## ppiB Peptidyl-prolyl cis-trans isomerase B, Bacillus subtilis [P35137]

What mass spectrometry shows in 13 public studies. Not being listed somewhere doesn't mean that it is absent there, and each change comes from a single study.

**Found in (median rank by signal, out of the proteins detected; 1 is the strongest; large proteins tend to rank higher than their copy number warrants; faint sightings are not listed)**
- pellicle biofilm [rank 130 of 2500 (1 study)]
- spores and germinating cells [rank 120 of 1500 (1 study)]
- cultured cells [rank 150 of 1700 (6 studies, 69 to 430)]
- endospores [rank 61 of 140 (1 study)]
- spores [rank 320 of 1300 (1 study)]

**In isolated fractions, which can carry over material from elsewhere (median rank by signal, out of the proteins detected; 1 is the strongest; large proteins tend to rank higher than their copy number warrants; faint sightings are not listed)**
- cultured cells, culture medium [rank 120 of 1300 (1 study)]
- cultured cells, cytosol [rank 190 of 930 (2 studies, 180 to 200)]

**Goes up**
- transition phase vs late exponential phase, (p)ppGpp0 mutant [Bacillus subtilis 168 cells grown in LB]: 1.6× (n=4)